## PCYT1A – choline-phosphate cytidylyltransferase, Sus scrofa

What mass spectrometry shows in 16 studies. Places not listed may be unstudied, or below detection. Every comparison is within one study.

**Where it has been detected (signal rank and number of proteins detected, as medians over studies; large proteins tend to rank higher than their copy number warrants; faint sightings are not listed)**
granulosa cells: #680 of 4300 (1 study)
endometrium: #1700 of 5100 (1 study)
pancreatic ductal organoids: #2300 of 8300 (1 study)
right ventricle: #1800 of 5000 (1 study)
liver: #2000 of 5600 (1 study)
left atrium: #1900 of 5200 (1 study)
left ventricle: #1900 of 5000 (1 study)
stomach fundus: #1300 of 2400 (1 study)
jejunum: #1700 of 3500 (1 study)
right atrium: #2100 of 5200 (1 study)
IPEC-J2 cells: #1300 of 2000 (1 study)
IPEC-J2 cells (Sus scrofa with Salmonella enterica): #1400 of 2100 (1 study)
kidney: #1800 of 3300 (1 study)
pancreas: #2600 of 6500 (2 studies)
lung: #2200 of 4600 (1 study)
longissimus dorsi muscle: #2300 of 5100 (1 study)
stomach pylorus: #1800 of 3000 (1 study)
heart left ventricle: #2000 of 3500 (1 study)
caudate nucleus: #2500 of 5100 (1 study)
ileum: #2100 of 3300 (1 study)
lung: #3100 of 6100 (1 study)
anterior pituitary cells: #4100 of 6400 (1 study)